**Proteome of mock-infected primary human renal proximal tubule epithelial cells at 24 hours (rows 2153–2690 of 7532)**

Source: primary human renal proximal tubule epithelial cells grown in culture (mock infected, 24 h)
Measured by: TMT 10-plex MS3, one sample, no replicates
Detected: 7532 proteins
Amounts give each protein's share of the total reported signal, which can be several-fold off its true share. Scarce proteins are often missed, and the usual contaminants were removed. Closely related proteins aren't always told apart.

symbol	name	amount (%)
NAXE	NAD(P)H-hydrate epimerase	0.013
RAB18	Ras-related protein Rab-18	0.013
PITPNA	Phosphatidylinositol transfer protein alpha isoform	0.013
PPP6C	Serine/threonine-protein phosphatase 6 catalytic subunit	0.013
GTF2F1	General transcription factor IIF subunit 1	0.013
HMOX2	Heme oxygenase 2	0.013
CYB5R3	NADH-cytochrome b5 reductase 3	0.012
SESTD1	SEC14 domain and spectrin repeat-containing protein 1	0.012
MICALL1	MICAL-like protein 1	0.012
SH3BGRL3	SH3 domain-binding glutamic acid-rich-like protein 3	0.012
TWF2	Twinfilin-2	0.012
MAPK14	Mitogen-activated protein kinase 14	0.012
MPHOSPH8	M-phase phosphoprotein 8	0.012
PMS2	Mismatch repair endonuclease PMS2	0.012
DCXR	L-xylulose reductase	0.012
PGM2	Phosphopentomutase	0.012
PPP1R21	Protein phosphatase 1 regulatory subunit 21	0.012
KIF14	Kinesin-like protein KIF14	0.012
XRCC4	DNA repair protein XRCC4	0.012
FTO	Alpha-ketoglutarate-dependent dioxygenase FTO	0.012
EIF2B1	Translation initiation factor eIF2B subunit alpha	0.012
MYOF	Myoferlin	0.012
CRIP2	Cysteine-rich protein 2	0.012
CSRP1	Cysteine and glycine-rich protein 1	0.012
CRNKL1	Crooked neck-like protein 1	0.012
NAE1	NEDD8-activating enzyme E1 regulatory subunit	0.012
SUGP1	SURP and G-patch domain-containing protein 1	0.012
COG7	Conserved oligomeric Golgi complex subunit 7	0.012
TAOK3	Serine/threonine-protein kinase TAO3	0.012
AARSD1	Alanyl-tRNA editing protein Aarsd1	0.012
H1-3	Histone H1.3	0.012
SAMD9	Sterile alpha motif domain-containing protein 9	0.012
GTF2E1	General transcription factor IIE subunit 1	0.012
ACSF2	Medium-chain acyl-CoA ligase ACSF2, mitochondrial	0.012
AP3M1	AP-3 complex subunit mu-1	0.012
TUT4	Terminal uridylyltransferase 4	0.012
SCARB2	Lysosome membrane protein 2	0.012
WDR7	WD repeat-containing protein 7	0.012
ANO6	Anoctamin-6	0.012
SKIC2	Superkiller complex protein 2	0.012
FOXK1	Forkhead box protein K1	0.012
ARHGEF10	Rho guanine nucleotide exchange factor 10	0.012
MTHFS	5-formyltetrahydrofolate cyclo-ligase	0.012
UBE2L3	Ubiquitin-conjugating enzyme E2 L3	0.012
MGA	MAX gene-associated protein	0.012
PALS2	Protein PALS2	0.012
SKIC8	Superkiller complex protein 8	0.012
FAHD1	Oxaloacetate tautomerase FAHD1, mitochondrial	0.012
LTBP2	Latent-transforming growth factor beta-binding protein 2	0.012
ECE1	Endothelin-converting enzyme 1	0.012
MPHOSPH10	U3 small nucleolar ribonucleoprotein protein MPP10	0.012
PPP3CB	Serine/threonine-protein phosphatase 2B catalytic subunit beta isoform	0.012
GNG12	Guanine nucleotide-binding protein G(I)/G(S)/G(O) subunit gamma-12	0.012
SETD2	Histone-lysine N-methyltransferase SETD2	0.012
CHUK	Inhibitor of nuclear factor kappa-B kinase subunit alpha	0.012
HEBP1	Heme-binding protein 1	0.012
UTP6	U3 small nucleolar RNA-associated protein 6 homolog	0.012
WDR82	WD repeat-containing protein 82	0.012
PDAP1	28 kDa heat- and acid-stable phosphoprotein	0.012
EXOC3	Exocyst complex component 3	0.012
PAK1	Serine/threonine-protein kinase PAK 1	0.012
RPRD2	Regulation of nuclear pre-mRNA domain-containing protein 2	0.012
SURF6	Surfeit locus protein 6	0.012
EXOC2	Exocyst complex component 2	0.012
EWSR1	RNA-binding protein EWS	0.012
UXS1	UDP-glucuronic acid decarboxylase 1	0.012
YME1L1	ATP-dependent zinc metalloprotease YME1L1	0.012
RABL6	Rab-like protein 6	0.012
PSMD9	26S proteasome non-ATPase regulatory subunit 9	0.012
DYSF	Dysferlin	0.012
TBK1	Serine/threonine-protein kinase TBK1	0.012
GOLGA5	Golgin subfamily A member 5	0.012
KLHL13	Kelch-like protein 13	0.012
PEX14	Peroxisomal membrane protein PEX14	0.012
PHIP	PH-interacting protein	0.012
RHEB	GTP-binding protein Rheb	0.012
PTCD3	Small ribosomal subunit protein mS39	0.012
CDKN2AIP	CDKN2A-interacting protein	0.012
GGA1	ADP-ribosylation factor-binding protein GGA1	0.012
CHLSN	Protein cholesin	0.012
MRPS26	Small ribosomal subunit protein mS26	0.012
KIF3A	Kinesin-like protein KIF3A	0.012
DAZAP1	DAZ-associated protein 1	0.012
TMX1	Thioredoxin-related transmembrane protein 1	0.012
FNDC3B	Fibronectin type III domain-containing protein 3B	0.012
THOC5	THO complex subunit 5	0.012
FAM98B	Protein FAM98B	0.012
P3H3	Prolyl 3-hydroxylase 3	0.012
PFDN5	Prefoldin subunit 5	0.012
LRRC8D	Volume-regulated anion channel subunit LRRC8D	0.012
VTA1	Vacuolar protein sorting-associated protein VTA1 homolog	0.012
MOSPD2	Motile sperm domain-containing protein 2	0.012
STOM	Stomatin	0.012
GPX8	Probable glutathione peroxidase 8	0.012
GPRIN1	G protein-regulated inducer of neurite outgrowth 1	0.012
ZFHX3	Zinc finger homeobox protein 3	0.012
NKRF	NF-kappa-B-repressing factor	0.012
CBS	Cystathionine beta-synthase	0.012
RNH1	Ribonuclease inhibitor	0.012
MMAA	Methylmalonic aciduria type A protein, mitochondrial	0.012
DOCK11	Dedicator of cytokinesis protein 11	0.012
HSPA14	Heat shock 70 kDa protein 14	0.012
MAP4K3	Mitogen-activated protein kinase kinase kinase kinase 3	0.012
RLF	Zinc finger protein Rlf	0.012
CTTNBP2NL	CTTNBP2 N-terminal-like protein	0.012
MRPL39	Large ribosomal subunit protein mL39	0.012
NIPSNAP1	Protein NipSnap homolog 1	0.012
IFIT5	Interferon-induced protein with tetratricopeptide repeats 5	0.012
LAMP1	Lysosome-associated membrane glycoprotein 1	0.012
PMS1	PMS1 protein homolog 1	0.012
RPP30	Ribonuclease P protein subunit p30	0.012
STK3	Serine/threonine-protein kinase 3	0.012
PRPF40A	Pre-mRNA-processing factor 40 homolog A	0.012
UAP1	UDP-N-acetylhexosamine pyrophosphorylase	0.012
BCAR1	Breast cancer anti-estrogen resistance protein 1	0.012
TBRG4	FAST kinase domain-containing protein 4	0.012
CYC1	Cytochrome c1, heme protein, mitochondrial	0.012
OSBPL11	Oxysterol-binding protein-related protein 11	0.012
RNMT	mRNA cap guanine-N(7) methyltransferase	0.012
KPNA2	Importin subunit alpha-1	0.012
FIBP	Acidic fibroblast growth factor intracellular-binding protein	0.012
TEP1	Telomerase protein component 1	0.012
CIAPIN1	Anamorsin	0.012
RPS27L	40S ribosomal protein S27-like	0.012
ATP2C1	Calcium-transporting ATPase type 2C member 1	0.012
CMTR1	Cap-specific mRNA (nucleoside-2'-O-)-methyltransferase 1	0.012
VIRMA	Protein virilizer homolog	0.012
MBNL1	Muscleblind-like protein 1	0.012
EIF2B3	Translation initiation factor eIF2B subunit gamma	0.012
STXBP1	Syntaxin-binding protein 1	0.012
GAN	Gigaxonin	0.012
PEX1	Peroxisomal ATPase PEX1	0.012
MAT2B	Methionine adenosyltransferase 2 subunit beta	0.012
MAPK3	Mitogen-activated protein kinase 3	0.012
CAMK2G	Calcium/calmodulin-dependent protein kinase type II subunit gamma	0.012
TMED9	Transmembrane emp24 domain-containing protein 9	0.012
DDX54	ATP-dependent RNA helicase DDX54	0.012
EPB41	Protein 4.1	0.012
PDK1	[Pyruvate dehydrogenase (acetyl-transferring)] kinase isozyme 1, mitochondrial	0.012
EIF2D	Eukaryotic translation initiation factor 2D	0.012
HLA-A	HLA class I histocompatibility antigen, A alpha chain	0.012
PSMD13	26S proteasome non-ATPase regulatory subunit 13	0.012
PCNT	Pericentrin	0.012
SNX27	Sorting nexin-27	0.012
AK1	Adenylate kinase isoenzyme 1	0.012
IGBP1	Immunoglobulin-binding protein 1	0.012
SPTBN4	Spectrin beta chain, non-erythrocytic 4	0.012
RCC1	Regulator of chromosome condensation	0.012
IMPDH1	Inosine-5'-monophosphate dehydrogenase 1	0.012
MYO19	Unconventional myosin-XIX	0.012
CHTF18	Chromosome transmission fidelity protein 18 homolog	0.012
NUP54	Nucleoporin p54	0.012
PPP1R12C	Protein phosphatase 1 regulatory subunit 12C	0.012
TBC1D23	TBC1 domain family member 23	0.012
VPS33A	Vacuolar protein sorting-associated protein 33A	0.012
CSNK2A2	Casein kinase II subunit alpha'	0.012
ARHGEF7	Rho guanine nucleotide exchange factor 7	0.012
VPS45	Vacuolar protein sorting-associated protein 45	0.012
SMARCE1	SWI/SNF-related matrix-associated actin-dependent regulator of chromatin subfamily E member 1	0.012
SPOCK1	Testican-1	0.012
PSTPIP2	Proline-serine-threonine phosphatase-interacting protein 2	0.012
NDUFV3	NADH dehydrogenase [ubiquinone] flavoprotein 3, mitochondrial	0.012
GSTM2	Glutathione S-transferase Mu 2	0.012
CSK	Tyrosine-protein kinase CSK	0.012
ARFGAP3	ADP-ribosylation factor GTPase-activating protein 3	0.012
RIPK2	Receptor-interacting serine/threonine-protein kinase 2	0.012
DDX6	Probable ATP-dependent RNA helicase DDX6	0.012
MYEF2	Myelin expression factor 2	0.012
CD151	CD151 antigen	0.012
GOPC	Golgi-associated PDZ and coiled-coil motif-containing protein	0.012
UBXN4	UBX domain-containing protein 4	0.012
NCDN	Neurochondrin	0.012
RFC1	Replication factor C subunit 1	0.012
GCLM	Glutamate--cysteine ligase regulatory subunit	0.012
IGFBP4	Insulin-like growth factor-binding protein 4	0.012
PHF2	Lysine-specific demethylase PHF2	0.012
ECHDC1	Ethylmalonyl-CoA decarboxylase	0.012
COG5	Conserved oligomeric Golgi complex subunit 5	0.012
THUMPD3	tRNA (guanine(6)-N(2))-methyltransferase THUMP3	0.012
NVL	Nuclear valosin-containing protein-like	0.012
BTF3L4	Transcription factor BTF3 homolog 4	0.012
C1QBP	Complement component 1 Q subcomponent-binding protein, mitochondrial	0.012
SEPTIN8	Septin-8	0.012
SFXN3	Sideroflexin-3	0.012
PNKP	Bifunctional polynucleotide phosphatase/kinase	0.012
NDUFB7	NADH dehydrogenase [ubiquinone] 1 beta subcomplex subunit 7	0.012
C2CD5	C2 domain-containing protein 5	0.012
GYS1	Glycogen [starch] synthase, muscle	0.012
CYRIB	CYFIP-related Rac1 interactor B	0.012
U2AF2	Splicing factor U2AF 65 kDa subunit	0.012
TST	Thiosulfate sulfurtransferase	0.012
MRPS35	Small ribosomal subunit protein mS35	0.012
WRNIP1	ATPase WRNIP1	0.012
P3H4	Endoplasmic reticulum protein SC65	0.012
BAIAP2L1	BAR/IMD domain-containing adapter protein 2-like 1	0.012
CALCOCO1	Calcium-binding and coiled-coil domain-containing protein 1	0.012
PPIF	Peptidyl-prolyl cis-trans isomerase F, mitochondrial	0.012
MAP3K7	Mitogen-activated protein kinase kinase kinase 7	0.012
MRPS9	Small ribosomal subunit protein uS9m	0.012
PIK3R2	Phosphatidylinositol 3-kinase regulatory subunit beta	0.012
OSBPL6	Oxysterol-binding protein-related protein 6	0.012
CASP3	Caspase-3	0.012
NSDHL	Sterol-4-alpha-carboxylate 3-dehydrogenase, decarboxylating	0.012
MPI	Mannose-6-phosphate isomerase	0.012
WDR81	WD repeat-containing protein 81	0.012
MAPKAPK3	MAP kinase-activated protein kinase 3	0.012
LRWD1	Leucine-rich repeat and WD repeat-containing protein 1	0.012
SDHAF2	Succinate dehydrogenase assembly factor 2, mitochondrial	0.012
TACC1	Transforming acidic coiled-coil-containing protein 1	0.012
DARS2	Aspartate--tRNA ligase, mitochondrial	0.012
VPS33B	Vacuolar protein sorting-associated protein 33B	0.012
TOMM40	Mitochondrial import receptor subunit TOM40 homolog	0.012
ANAPC4	Anaphase-promoting complex subunit 4	0.012
ARFGAP2	ADP-ribosylation factor GTPase-activating protein 2	0.012
RIPOR1	Rho family-interacting cell polarization regulator 1	0.012
TACC2	Transforming acidic coiled-coil-containing protein 2	0.012
TRA2B	Transformer-2 protein homolog beta	0.012
PSMB4	Proteasome subunit beta type-4	0.012
PRIMPOL	DNA-directed primase/polymerase protein	0.012
ABCB1	ATP-dependent translocase ABCB1	0.012
XPOT	Exportin-T	0.012
CCDC93	Coiled-coil domain-containing protein 93	0.012
PLBD2	Putative phospholipase B-like 2	0.012
CFL2	Cofilin-2	0.011
RPA3	Replication protein A 14 kDa subunit	0.011
CHD3	Chromodomain-helicase-DNA-binding protein 3	0.011
PPP1R13L	RelA-associated inhibitor	0.011
ARMC8	Armadillo repeat-containing protein 8	0.011
ERAL1	GTPase Era, mitochondrial	0.011
CAPZA1	F-actin-capping protein subunit alpha-1	0.011
CDC40	Pre-mRNA-processing factor 17	0.011
GTF3C2	General transcription factor 3C polypeptide 2	0.011
MAST4	Microtubule-associated serine/threonine-protein kinase 4	0.011
NT5C3A	Cytosolic 5'-nucleotidase 3A	0.011
SMAP	Small acidic protein	0.011
RBM47	RNA-binding protein 47	0.011
NCBP2	Nuclear cap-binding protein subunit 2	0.011
SLC12A2	Solute carrier family 12 member 2	0.011
SNX4	Sorting nexin-4	0.011
AIP	AH receptor-interacting protein	0.011
SNX2	Sorting nexin-2	0.011
RAP1B	Ras-related protein Rap-1b	0.011
ZNF462	Zinc finger protein 462	0.011
PALS1	Protein PALS1	0.011
RTCA	RNA 3'-terminal phosphate cyclase	0.011
H2BC20P	Putative histone H2B type 2-C	0.011
TTC12	Tetratricopeptide repeat protein 12	0.011
RAE1	mRNA export factor RAE1	0.011
FAM83H	Protein FAM83H	0.011
GNPAT	Dihydroxyacetone phosphate acyltransferase	0.011
SNX3	Sorting nexin-3	0.011
DNAJB11	DnaJ homolog subfamily B member 11	0.011
PSMG1	Proteasome assembly chaperone 1	0.011
PDCD4	Programmed cell death protein 4	0.011
GLB1	Beta-galactosidase	0.011
HSPB8	Heat shock protein beta-8	0.011
CWF19L1	CWF19-like protein 1	0.011
EIF3M	Eukaryotic translation initiation factor 3 subunit M	0.011
AP4E1	AP-4 complex subunit epsilon-1	0.011
MRPS7	28S ribosomal protein S7, mitochondrial	0.011
DENR	Density-regulated protein	0.011
RB1CC1	RB1-inducible coiled-coil protein 1	0.011
VPS16	Vacuolar protein sorting-associated protein 16 homolog	0.011
LYAR	Cell growth-regulating nucleolar protein	0.011
ELMO2	Engulfment and cell motility protein 2	0.011
MKLN1	Muskelin	0.011
PTGES2	Prostaglandin E synthase 2	0.011
MCUB	Calcium uniporter regulatory subunit MCUb, mitochondrial	0.011
DGCR8	Microprocessor complex subunit DGCR8	0.011
EGLN1	Egl nine homolog 1	0.011
RP2	Protein XRP2	0.011
CSTB	Cystatin-B	0.011
PPAN	Suppressor of SWI4 1 homolog	0.011
CNPY2	Protein canopy homolog 2	0.011
ARSB	Arylsulfatase B	0.011
DDX60	Probable ATP-dependent RNA helicase DDX60	0.011
PARP12	Protein mono-ADP-ribosyltransferase PARP12	0.011
CTNNA2	Catenin alpha-2	0.011
TOR1AIP2	Torsin-1A-interacting protein 2	0.011
AKAP8	A-kinase anchor protein 8	0.011
RALBP1	RalA-binding protein 1	0.011
LYN	Tyrosine-protein kinase Lyn	0.011
GAPVD1	GTPase-activating protein and VPS9 domain-containing protein 1	0.011
PLD1	Phospholipase D1	0.011
CCDC88C	Protein Daple	0.011
OSBPL3	Oxysterol-binding protein-related protein 3	0.011
ABCC1	Multidrug resistance-associated protein 1	0.011
NELFA	Negative elongation factor A	0.011
BCAP29	B-cell receptor-associated protein 29	0.011
MAPKAPK2	MAP kinase-activated protein kinase 2	0.011
PKP4	Plakophilin-4	0.011
UPF3B	Regulator of nonsense transcripts 3B	0.011
COG6	Conserved oligomeric Golgi complex subunit 6	0.011
DHX33	ATP-dependent RNA helicase DHX33	0.011
NOL10	Nucleolar protein 10	0.011
MARK3	MAP/microtubule affinity-regulating kinase 3	0.011
MEAK7	MTOR-associated protein MEAK7	0.011
STRN4	Striatin-4	0.011
MKRN2	E3 ubiquitin-protein ligase makorin-2	0.011
PRDX2	Peroxiredoxin-2	0.011
THYN1	Thymocyte nuclear protein 1	0.011
WASL	Actin nucleation-promoting factor WASL	0.011
TSFM	Elongation factor Ts, mitochondrial	0.011
SNRPGP15	Putative small nuclear ribonucleoprotein G-like protein 15	0.011
PPWD1	Peptidylprolyl isomerase domain and WD repeat-containing protein 1	0.011
PYCR2	Pyrroline-5-carboxylate reductase 2	0.011
OXSR1	Serine/threonine-protein kinase OSR1	0.011
SRSF11	Serine/arginine-rich splicing factor 11	0.011
DIMT1	Dimethyladenosine transferase	0.011
CBX1	Chromobox protein homolog 1	0.011
SEC22B	Vesicle-trafficking protein SEC22b	0.011
RASAL1	RasGAP-activating-like protein 1	0.011
SNTB2	Beta-2-syntrophin	0.011
RBM33	RNA-binding protein 33	0.011
MTIF2	Translation initiation factor IF-2, mitochondrial	0.011
ABCF3	ATP-binding cassette sub-family F member 3	0.011
FAM98A	Protein FAM98A	0.011
SMC5	Structural maintenance of chromosomes protein 5	0.011
TIPRL	TIP41-like protein	0.011
TPMT	Thiopurine S-methyltransferase	0.011
SRCAP	Helicase SRCAP	0.011
AASS	Alpha-aminoadipic semialdehyde synthase, mitochondrial	0.011
UBLCP1	Ubiquitin-like domain-containing CTD phosphatase 1	0.011
DNAJB12	DnaJ homolog subfamily B member 12	0.011
TRIP6	Thyroid receptor-interacting protein 6	0.011
GCDH	Glutaryl-CoA dehydrogenase, mitochondrial	0.011
NT5DC1	5'-nucleotidase domain-containing protein 1	0.011
ODR4	Protein odr-4 homolog	0.011
PEPD	Xaa-Pro dipeptidase	0.011
PIR	Pirin	0.011
SF3B4	Splicing factor 3B subunit 4	0.011
ESF1	ESF1 homolog	0.011
IPO11	Importin-11	0.011
IK	Protein Red	0.011
SH3PXD2A	SH3 and PX domain-containing protein 2A	0.011
YES1	Tyrosine-protein kinase Yes	0.011
AGK	Acylglycerol kinase, mitochondrial	0.011
TAOK2	Serine/threonine-protein kinase TAO2	0.011
SPTLC2	Serine palmitoyltransferase 2	0.011
CALCOCO2	Calcium-binding and coiled-coil domain-containing protein 2	0.011
USP34	Ubiquitin carboxyl-terminal hydrolase 34	0.011
TASOR2	Protein TASOR 2	0.011
CPT1A	Carnitine O-palmitoyltransferase 1, liver isoform	0.011
C12orf57	Protein C10	0.011
DCTD	Deoxycytidylate deaminase	0.011
LOXL2	Lysyl oxidase homolog 2	0.011
CWC22	Pre-mRNA-splicing factor CWC22 homolog	0.011
H3BRJ5	Tripartite motif-containing protein 59	0.011
RAB14	Ras-related protein Rab-14	0.011
RFC3	Replication factor C subunit 3	0.011
NDUFB11	NADH dehydrogenase [ubiquinone] 1 beta subcomplex subunit 11, mitochondrial	0.011
NEDD8-MDP1	Magnesium-dependent phosphatase 1	0.011
ATAD2	ATPase family AAA domain-containing protein 2	0.011
NEDD4L	E3 ubiquitin-protein ligase NEDD4-like	0.011
ACTBL2	Beta-actin-like protein 2	0.011
LRRC8C	Volume-regulated anion channel subunit LRRC8C	0.011
PPP2R1B	Serine/threonine-protein phosphatase 2A 65 kDa regulatory subunit A beta isoform	0.011
TNFSF10	Tumor necrosis factor ligand superfamily member 10	0.011
NOB1	RNA-binding protein NOB1	0.011
SULT1A1	Sulfotransferase 1A1	0.011
AKAP11	A-kinase anchor protein 11	0.011
ORC3	Origin recognition complex subunit 3	0.011
SH3GLB2	Endophilin-B2	0.011
CYB5R4	Cytochrome b5 reductase 4	0.011
PTGR2	Prostaglandin reductase 2	0.011
DMXL2	DmX-like protein 2	0.011
ZNF326	DBIRD complex subunit ZNF326	0.011
CRYZL1	Quinone oxidoreductase-like protein 1	0.011
GTPBP10	GTP-binding protein 10	0.011
CRYM	Ketimine reductase mu-crystallin	0.011
H0YHG0	DnaJ homolog subfamily C member 14	0.011
EMC3	ER membrane protein complex subunit 3	0.011
SNRNP40	U5 small nuclear ribonucleoprotein 40 kDa protein	0.011
ABHD14B	Putative protein-lysine deacylase ABHD14B	0.011
SRSF7	Serine/arginine-rich splicing factor 7	0.011
PEX19	Peroxisomal biogenesis factor 19	0.011
CSNK2A1	Casein kinase II subunit alpha	0.011
UBE2H	Ubiquitin-conjugating enzyme E2 H	0.011
ZZEF1	Zinc finger ZZ-type and EF-hand domain-containing protein 1	0.011
RDH13	Retinol dehydrogenase 13	0.011
NDUFA5	NADH dehydrogenase [ubiquinone] 1 alpha subcomplex subunit 5	0.011
GYG1	Glycogenin-1	0.011
RGS3	Regulator of G-protein signaling 3	0.011
OSBPL10	Oxysterol-binding protein-related protein 10	0.011
PPP1R9A	Neurabin-1	0.011
ISYNA1	Inositol-3-phosphate synthase 1	0.011
DDOST	Dolichyl-diphosphooligosaccharide--protein glycosyltransferase 48 kDa subunit	0.011
ARHGAP17	Rho GTPase-activating protein 17	0.011
DDX56	Probable ATP-dependent RNA helicase DDX56	0.011
PLEKHA6	Pleckstrin homology domain-containing family A member 6	0.011
ARFIP1	Arfaptin-1	0.011
USP19	Ubiquitin carboxyl-terminal hydrolase 19	0.011
YY1	Transcriptional repressor protein YY1	0.011
CEP131	Centrosomal protein of 131 kDa	0.011
PEX11B	Peroxisomal membrane protein 11B	0.011
NFS1	Cysteine desulfurase	0.011
DCAF13	DDB1- and CUL4-associated factor 13	0.011
NCAPD3	Condensin-2 complex subunit D3	0.011
ADIRF	Adipogenesis regulatory factor	0.011
BCCIP	BRCA2 and CDKN1A-interacting protein	0.011
RHBDF2	Inactive rhomboid protein 2	0.011
ZMYM4	Zinc finger MYM-type protein 4	0.011
NELFE	Negative elongation factor E	0.011
ATR	Serine/threonine-protein kinase ATR	0.011
GNL3L	Guanine nucleotide-binding protein-like 3-like protein	0.011
PRPSAP1	Phosphoribosyl pyrophosphate synthase-associated protein 1	0.011
SORBS1	Sorbin and SH3 domain-containing protein 1	0.011
FKBP3	Peptidyl-prolyl cis-trans isomerase FKBP3	0.011
SH2D4A	SH2 domain-containing protein 4A	0.011
MPP1	55 kDa erythrocyte membrane protein	0.011
RCC2	Protein RCC2	0.011
CZIB	CXXC motif containing zinc binding protein	0.011
BLVRB	Flavin reductase (NADPH)	0.011
MCFD2	Multiple coagulation factor deficiency protein 2	0.011
ADRM1	Proteasomal ubiquitin receptor ADRM1	0.011
BMP2K	BMP-2-inducible protein kinase	0.011
CTBP1	C-terminal-binding protein 1	0.011
DHX8	ATP-dependent RNA helicase DHX8	0.011
MRPS5	Small ribosomal subunit protein uS5m	0.011
DNAAF10	Dynein axonemal assembly factor 10	0.011
TOPBP1	DNA topoisomerase 2-binding protein 1	0.011
MACROH2A2	Core histone macro-H2A.2	0.011
ICA1	Islet cell autoantigen 1	0.011
HERC4	Probable E3 ubiquitin-protein ligase HERC4	0.011
DBI	Acyl-CoA-binding protein	0.011
ELP3	Elongator complex protein 3	0.011
INTS9	Integrator complex subunit 9	0.011
CROCC	Rootletin	0.011
DENND10	DENN domain-containing protein 10	0.01
CPT2	Carnitine O-palmitoyltransferase 2, mitochondrial	0.01
USP13	Ubiquitin carboxyl-terminal hydrolase 13	0.01
CSNK2B	Casein kinase II subunit beta	0.01
ETHE1	Persulfide dioxygenase ETHE1, mitochondrial	0.01
NUP107	Nuclear pore complex protein Nup107	0.01
NDUFS3	NADH dehydrogenase [ubiquinone] iron-sulfur protein 3, mitochondrial	0.01
FOXRED1	FAD-dependent oxidoreductase domain-containing protein 1	0.01
CDH2	Cadherin-2	0.01
EPN1	Epsin-1	0.01
EGFR	Epidermal growth factor receptor	0.01
RTKN	Rhotekin	0.01
MAP3K4	Mitogen-activated protein kinase kinase kinase 4	0.01
POFUT1	GDP-fucose protein O-fucosyltransferase 1	0.01
PKN1	Serine/threonine-protein kinase N1	0.01
EPG5	Ectopic P granules protein 5 homolog	0.01
TFE3	Transcription factor E3	0.01
VWA5A	von Willebrand factor A domain-containing protein 5A	0.01
APRT	Adenine phosphoribosyltransferase	0.01
NHLRC2	NHL repeat-containing protein 2	0.01
MRPS18B	Small ribosomal subunit protein mS40	0.01
PGRMC2	Membrane-associated progesterone receptor component 2	0.01
HACL1	2-hydroxyacyl-CoA lyase 1	0.01
SEC62	Translocation protein SEC62	0.01
ACTR3B	Actin-related protein 3B	0.01
PLEKHA1	Pleckstrin homology domain-containing family A member 1	0.01
DNAJC9	DnaJ homolog subfamily C member 9	0.01
TRNT1	CCA tRNA nucleotidyltransferase 1, mitochondrial	0.01
NSUN5	28S rRNA (cytosine-C(5))-methyltransferase	0.01
GUSB	Beta-glucuronidase	0.01
PELP1	Proline-, glutamic acid- and leucine-rich protein 1	0.01
NUF2	Kinetochore protein Nuf2	0.01
TUBGCP3	Gamma-tubulin complex component 3	0.01
SUZ12	Polycomb protein SUZ12	0.01
ACSL5	Long-chain-fatty-acid--CoA ligase 5	0.01
GSTM1	Glutathione S-transferase Mu 1	0.01
GMFB	Glia maturation factor beta	0.01
FIP1L1	Pre-mRNA 3'-end-processing factor FIP1	0.01
TRIM38	E3 ubiquitin-protein ligase TRIM38	0.01
ARMC1	Armadillo repeat-containing protein 1	0.01
FNTA	Protein farnesyltransferase/geranylgeranyltransferase type-1 subunit alpha	0.01
DSTN	Destrin	0.01
BTBD2	BTB/POZ domain-containing protein 2	0.01
CYP51A1	Lanosterol 14-alpha demethylase	0.01
UBAP1	Ubiquitin-associated protein 1	0.01
OCIAD2	OCIA domain-containing protein 2	0.01
QKI	KH domain-containing RNA-binding protein QKI	0.01
IFT81	Intraflagellar transport protein 81 homolog	0.01
FANCD2	Fanconi anemia group D2 protein	0.01
NOA1	Nitric oxide-associated protein 1	0.01
SREK1	Splicing regulatory glutamine/lysine-rich protein 1	0.01
GOLPH3	Golgi phosphoprotein 3	0.01
CLINT1	Clathrin interactor 1	0.01
NCSTN	Nicastrin	0.01
GALNT14	Polypeptide N-acetylgalactosaminyltransferase 14	0.01
ABCC3	ATP-binding cassette sub-family C member 3	0.01
DNAJA3	DnaJ homolog subfamily A member 3, mitochondrial	0.01
TNIP1	TNFAIP3-interacting protein 1	0.01
NIPSNAP2	Protein NipSnap homolog 2	0.01
WDR11	WD repeat-containing protein 11	0.01
ZNF292	Zinc finger protein 292	0.01
DLGAP5	Disks large-associated protein 5	0.01
MYO1D	Unconventional myosin-Id	0.01
UBE2M	NEDD8-conjugating enzyme Ubc12	0.01
MYCBP	c-Myc-binding protein	0.01
TBC1D10A	TBC1 domain family member 10A	0.01
RRAS2	Ras-related protein R-Ras2	0.01
HELZ2	3'-5' exoribonuclease HELZ2	0.01
QRICH1	Transcriptional regulator QRICH1	0.01
BAZ2A	Bromodomain adjacent to zinc finger domain protein 2A	0.01
ITPRID2	Protein ITPRID2	0.01
RPS24	Small ribosomal subunit protein eS24	0.01
MRM3	rRNA methyltransferase 3, mitochondrial	0.01
FNIP1	Folliculin-interacting protein 1	0.01
AAMDC	Mth938 domain-containing protein	0.01
NCS1	Neuronal calcium sensor 1	0.01
TOP3B	DNA topoisomerase 3-beta-1	0.01
ZMYM3	Zinc finger MYM-type protein 3	0.01
MINPP1	Multiple inositol polyphosphate phosphatase 1	0.01
DCTN3	Dynactin subunit 3	0.01
ZDHHC5	Palmitoyltransferase ZDHHC5	0.01
PPP6R2	Serine/threonine-protein phosphatase 6 regulatory subunit 2	0.01
BABAM2	BRISC and BRCA1-A complex member 2	0.01
TRIM16	Tripartite motif-containing protein 16	0.01
HAT1	Histone acetyltransferase type B catalytic subunit	0.01
KLC4	Kinesin light chain 4	0.01
CPVL	Probable serine carboxypeptidase CPVL	0.01
QNG1	Queuosine 5'-phosphate N-glycosylase/hydrolase	0.01
NDUFB10	NADH dehydrogenase [ubiquinone] 1 beta subcomplex subunit 10	0.01
OGFR	Opioid growth factor receptor	0.01
RAD21	Double-strand-break repair protein rad21 homolog	0.01
RIOK2	Serine/threonine-protein kinase RIO2	0.01
EED	Polycomb protein EED	0.01
IDH3A	Isocitrate dehydrogenase [NAD] subunit alpha, mitochondrial	0.01
LSS	Lanosterol synthase	0.01
COMMD3-BMI1	Polycomb complex protein BMI-1	0.01
MT1H	Metallothionein-1H	0.01
EIF6	Eukaryotic translation initiation factor 6	0.01
MTCL2	Microtubule cross-linking factor 2	0.01
PGLS	6-phosphogluconolactonase	0.01
WIPF2	WAS/WASL-interacting protein family member 2	0.01
MEPCE	7SK snRNA methylphosphate capping enzyme	0.01
CARHSP1	Calcium-regulated heat-stable protein 1	0.01
NIFK	MKI67 FHA domain-interacting nucleolar phosphoprotein	0.01
LENG8	Leukocyte receptor cluster member 8	0.01
SCAF4	SR-related and CTD-associated factor 4	0.01
MIPEP	Mitochondrial intermediate peptidase	0.01
PRCP	Lysosomal Pro-X carboxypeptidase	0.01
RFC2	Replication factor C subunit 2	0.01
EP400	E1A-binding protein p400	0.01